Title: Palmitoyltransferase (ZDHHC17) in Gallus gallus

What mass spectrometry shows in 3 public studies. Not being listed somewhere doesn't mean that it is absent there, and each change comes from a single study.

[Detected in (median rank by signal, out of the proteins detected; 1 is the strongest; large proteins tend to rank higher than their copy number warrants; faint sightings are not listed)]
brain  #3500 of 6300 (1 study)
chondrogenic micromass culture  #4000 of 5900 (1 study)

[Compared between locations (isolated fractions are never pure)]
migrasomes (collagen) vs cell body [Gallus gallus embryo cells]: 2.3× higher (n=3)